# pfyP – Blue-light photoreceptor in Bacillus subtilis [O34627]

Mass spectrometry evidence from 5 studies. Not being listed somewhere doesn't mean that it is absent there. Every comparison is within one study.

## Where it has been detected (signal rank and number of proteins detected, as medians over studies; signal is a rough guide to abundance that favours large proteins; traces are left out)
* cultured cells | #960 of 1700 (3 studies, 900 to 1000)
* pellicle biofilm | #1400 of 2500 (1 study)

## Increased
* 3% ethanol (60 min) vs untreated, in Bacillus subtilis PY79 wild-type cells: 1.5x (n=3)
* ymcA deletion vs wild type, 60 min after shift to 54 °C, in Bacillus subtilis cultures grown in LB medium at 37 °C: 4.5x (n=3)

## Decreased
* stressosome component deletion vs wild type, untreated, in Bacillus subtilis PY79 cells with clean deletion of rsbRA-rsbS and all other stressosome components vs Bacillus subtilis PY79 wild-type cells: quantified only in WT untreated (n=3)
* rsbRA and rsbS stop codons with other stressosome component deletions vs wild type, untreated, in Bacillus subtilis PY79 cells with stop codons in rsbRA and rsbS and deletion of other stressosome components vs Bacillus subtilis PY79 wild-type cells: quantified only in WT untreated (n=3)